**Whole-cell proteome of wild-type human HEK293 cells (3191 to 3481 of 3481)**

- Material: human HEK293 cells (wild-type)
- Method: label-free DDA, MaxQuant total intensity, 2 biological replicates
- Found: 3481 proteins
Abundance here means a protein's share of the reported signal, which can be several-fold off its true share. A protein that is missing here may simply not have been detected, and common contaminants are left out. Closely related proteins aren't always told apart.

| symbol | amount (ppm) |
| --- | --- |
| MRPS11 | 3 |
| AKT3 | 3 |
| UBFD1 | 3 |
| NIP7 | 3 |
| UTP15 | 3 |
| ARL6 | 3 |
| PTPMT1 | 3 |
| ARFGAP3 | 3 |
| TOM1L1 | 3 |
| PIGT | 3 |
| BCL10 | 2.9 |
| CCDC12 | 2.9 |
| GNG10 | 2.9 |
| RAB23 | 2.9 |
| MAPK9 | 2.9 |
| GATB | 2.9 |
| EXD2 | 2.9 |
| APOL2 | 2.9 |
| PPT2 | 2.9 |
| FNBP4 | 2.9 |
| EPS15 | 2.9 |
| SNF8 | 2.9 |
| ACSL1 | 2.9 |
| MTMR1 | 2.9 |
| ACOT2/ACOT1 | 2.9 |
| FUCA2 | 2.9 |
| TOE1 | 2.8 |
| FASTKD2 | 2.8 |
| EXOC6B | 2.8 |
| INPP4A | 2.8 |
| DCAF8 | 2.8 |
| ANKRD52 | 2.8 |
| TBC1D9B | 2.8 |
| KIF3A/KIF3B | 2.8 |
| CDS2 | 2.8 |
| LZTFL1 | 2.8 |
| TBC1D13 | 2.8 |
| RABGAP1 | 2.8 |
| TMOD1 | 2.8 |
| NDRG2 | 2.8 |
| PAK4 | 2.7 |
| MED15 | 2.7 |
| CHRAC1 | 2.7 |
| HTT | 2.7 |
| CBS | 2.7 |
| UBE3A | 2.7 |
| VAMP7 | 2.7 |
| RRP8 | 2.7 |
| ARID1B | 2.7 |
| ZMYM4 | 2.7 |
| GMPPB | 2.7 |
| DCAKD | 2.6 |
| KDM5C/KDM5D/KDM5B | 2.6 |
| PIK3R4 | 2.6 |
| STXBP3 | 2.6 |
| FIBP | 2.6 |
| BRD7 | 2.6 |
| ATR | 2.6 |
| WASH6P | 2.6 |
| ERCC1 | 2.6 |
| PALS2 | 2.6 |
| LCMT1 | 2.6 |
| SYK | 2.6 |
| UPF3B | 2.6 |
| CDK12 | 2.6 |
| NAA20 | 2.6 |
| UNC119B | 2.6 |
| LSM1 | 2.6 |
| TCF20 | 2.6 |
| VPS26B | 2.6 |
| LLGL1 | 2.5 |
| MRPL39 | 2.5 |
| RBBP6 | 2.5 |
| HERC4 | 2.5 |
| ZNG1A/ZNG1B/ZNG1E/… | 2.5 |
| PRKAR2B | 2.5 |
| OGFR | 2.5 |
| OSBPL2 | 2.5 |
| SCAF1 | 2.5 |
| EPHA2/EPHB1/EPHA4/… | 2.5 |
| ARAP1 | 2.5 |
| NSRP1 | 2.5 |
| SUOX | 2.5 |
| SNX30 | 2.5 |
| COMMD3 | 2.5 |
| NUB1 | 2.5 |
| OTUD5 | 2.4 |
| QTRT1 | 2.4 |
| ZFP91 | 2.4 |
| FBXW11 | 2.4 |
| SBNO1 | 2.4 |
| CRYZL1 | 2.4 |
| ZC3H11A/ZC3H11B | 2.4 |
| MED21 | 2.4 |
| SIRT5 | 2.4 |
| PPCS | 2.4 |
| POLR3B | 2.4 |
| POLR3H | 2.4 |
| ETFDH | 2.4 |
| GGA3/GGA2 | 2.3 |
| RDH13 | 2.3 |
| MVB12A | 2.3 |
| UBXN6 | 2.3 |
| NAA16 | 2.3 |
| GTF2H3 | 2.3 |
| SETDB1 | 2.3 |
| INTS14 | 2.3 |
| STAMBP | 2.3 |
| SLC25A22/SLC25A18 | 2.3 |
| ERBIN | 2.3 |
| WRNIP1 | 2.2 |
| GMNN | 2.2 |
| MPHOSPH8 | 2.2 |
| NUDCD1 | 2.2 |
| GTPBP10 | 2.2 |
| SCRN3 | 2.2 |
| GPHN | 2.2 |
| PTGR2 | 2.2 |
| NMNAT1 | 2.2 |
| MVK | 2.2 |
| NBN | 2.2 |
| C11orf54 | 2.2 |
| CUL4A | 2.2 |
| TRIM26 | 2.1 |
| MTURN | 2.1 |
| QSER1 | 2.1 |
| PLOD3 | 2.1 |
| BRD8 | 2.1 |
| SMG1 | 2.1 |
| CEP55 | 2.1 |
| BLOC1S4 | 2.1 |
| PYURF | 2 |
| CSNK1D/CSNK1E | 2 |
| CWC22 | 2 |
| ARMH3 | 2 |
| EFNB1 | 2 |
| MRPS16 | 2 |
| TSEN34 | 2 |
| SUZ12 | 2 |
| YRDC | 2 |
| SPIN1 | 2 |
| GOLM1 | 2 |
| ZWILCH | 2 |
| CNOT10 | 2 |
| GTF2E2 | 1.9 |
| PTK2 | 1.9 |
| RBPJ | 1.9 |
| MCCC1 | 1.9 |
| DCP1A | 1.9 |
| EXOC4 | 1.9 |
| SCCPDH | 1.9 |
| DBR1 | 1.9 |
| TXNRD2 | 1.9 |
| POLR3C | 1.9 |
| NOL8 | 1.8 |
| CSTF2T | 1.8 |
| TBCC | 1.8 |
| MTMR12 | 1.8 |
| ARFGEF1 | 1.8 |
| WDR44 | 1.8 |
| PANX1 | 1.8 |
| PNKP | 1.8 |
| MPP1 | 1.8 |
| TTI1 | 1.8 |
| SPEN | 1.8 |
| RBFA | 1.8 |
| MAP3K7 | 1.8 |
| POLRMT | 1.8 |
| WFS1 | 1.7 |
| SUPT3H | 1.7 |
| COQ5 | 1.7 |
| BAG5 | 1.7 |
| GLDC | 1.7 |
| PYCR3 | 1.7 |
| HARS2 | 1.7 |
| TSC2 | 1.7 |
| TTC27 | 1.6 |
| CDKN2AIP | 1.6 |
| ELP4 | 1.6 |
| ASPSCR1 | 1.6 |
| VAC14 | 1.6 |
| TAOK1 | 1.6 |
| DSN1 | 1.6 |
| GPATCH8 | 1.6 |
| USP34 | 1.6 |
| MTA3 | 1.6 |
| LNPEP | 1.6 |
| NEDD4 | 1.6 |
| SNX17 | 1.6 |
| PI4K2A | 1.6 |
| TAF9B/TAF9 | 1.6 |
| HELZ | 1.5 |
| ARL2 | 1.5 |
| HPS6 | 1.5 |
| GMPPA | 1.5 |
| ATP6V0A2 | 1.5 |
| HDAC3 | 1.5 |
| TBC1D24 | 1.5 |
| COG3 | 1.5 |
| NT5C3A | 1.5 |
| NSMCE2 | 1.5 |
| ANLN | 1.4 |
| ERCC3 | 1.4 |
| TJP2 | 1.4 |
| COQ9 | 1.4 |
| ARHGAP35 | 1.4 |
| MRPL40 | 1.4 |
| SCAF8 | 1.4 |
| NCBP3 | 1.3 |
| PEX5 | 1.3 |
| TUBGCP3 | 1.3 |
| RNF213 | 1.3 |
| ATP13A1 | 1.3 |
| PALS1 | 1.3 |
| TBC1D10B | 1.2 |
| DPH2 | 1.2 |
| GOLGA2 | 1.2 |
| FRYL | 1.2 |
| SACS | 1.2 |
| MTMR2 | 1.2 |
| MECR | 1.2 |
| NEDD1 | 1.2 |
| NDUFB9 | 1.2 |
| ARRB1 | 1.1 |
| PPIP5K2/PPIP5K1 | 1.1 |
| PALD1 | 1.1 |
| CCDC90B | 1.1 |
| RAD51C | 1.1 |
| SMDT1 | 1.1 |
| APPL2 | 1.1 |
| ALDH4A1 | 1.1 |
| ACY1 | 1 |
| WRAP53 | 1 |
| FBXO6 | 0.98 |
| BLOC1S1 | 0.97 |
| GTF2H4 | 0.96 |
| PKP2 | 0.93 |
| RMND1 | 0.92 |
| SEC24B | 0.91 |
| PBX2 | 0.91 |
| STRN3 | 0.91 |
| VPS35L | 0.9 |
| LRRC41 | 0.89 |
| KIFAP3 | 0.88 |
| PTCD1 | 0.87 |
| ATM | 0.84 |
| SEC11C | 0.84 |
| TMSB10/TMSB4X/TMSB4Y | 0.82 |
| DDX55 | 0.81 |
| FASTKD5 | 0.81 |
| DSCC1 | 0.8 |
| TMEM126A | 0.8 |
| HEATR5A | 0.78 |
| GSTCD | 0.77 |
| RBMS1 | 0.76 |
| COG8 | 0.73 |
| HAUS3 | 0.73 |
| DAGLB | 0.73 |
| TRAF3IP1 | 0.72 |
| DCP1B | 0.7 |
| IFT172 | 0.67 |
| LAMB1 | 0.67 |
| INTS9 | 0.66 |
| PTPN6 | 0.65 |
| PDSS2 | 0.64 |
| RUFY3 | 0.63 |
| MFN1 | 0.62 |
| MED1 | 0.61 |
| CASP2 | 0.6 |
| GAA | 0.6 |
| ZSCAN18 | 0.58 |
| KTI12 | 0.58 |
| ZMYM1 | 0.56 |
| EXOC3 | 0.56 |
| NCAM1 | 0.55 |
| ZMYND8 | 0.55 |
| NSUN5/NSUN5P2 | 0.54 |
| WDR33 | 0.5 |
| TRMT5 | 0.49 |
| C3orf38 | 0.49 |
| VPS53 | 0.49 |
| L1RE1 | 0.46 |
| TERF2IP | 0.46 |
| PIGS | 0.45 |
| TTC28 | 0.43 |
| INTS4 | 0.42 |
| EDRF1 | 0.4 |
| THADA | 0.36 |
| WNK3/WNK2 | 0.34 |
| ERAP2 | 0.3 |
| TNFRSF10B | 0.28 |